Wee2, Wee1-like protein kinase 2 in Mus musculus

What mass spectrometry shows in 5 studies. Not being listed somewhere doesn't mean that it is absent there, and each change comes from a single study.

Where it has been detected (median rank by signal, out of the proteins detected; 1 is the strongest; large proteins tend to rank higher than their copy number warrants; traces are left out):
  pericytes — rank 880 of 5000 (1 study)
  MII oocytes — rank 1200 of 5200 (3 studies, 1100 to 1600)
  late 1-cell embryo — rank 1700 of 5200 (2 studies, 1300 to 2000)
  1-cell embryo — rank 1200 of 2500 (1 study)

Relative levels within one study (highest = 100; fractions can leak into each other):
  MII oocytes 100, late 1-cell embryo 77, late 2-cell embryo 25
  MII oocytes 100, late 1-cell embryo 29, late 2-cell embryo 14, 4-cell embryo 8, down to 8-cell embryo 3

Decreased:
  cycloheximide (12 h) vs untreated (12 h) — cultured early preimplantation embryos of mice — 2× (n=2)
  late 2-cell embryos vs late 1-cell embryos — late 2-cell embryos of B6D2F1 mice vs late 1-cell embryos of B6D2F1 mice — 3.1× (n=2)
  4F mini-oocytes (day 21) vs in vivo fully grown oocytes — oocyte-like cells (mini-oocytes) induced in culture from mouse embryonic stem cells vs fully grown oocytes collected from ovaries of mice — 4.2× (n=3)
  8F mini-oocytes (day 21) vs in vivo fully grown oocytes — oocyte-like cells (mini-oocytes) induced in culture from mouse embryonic stem cells vs fully grown oocytes collected from ovaries of mice — 5.3× (n=3)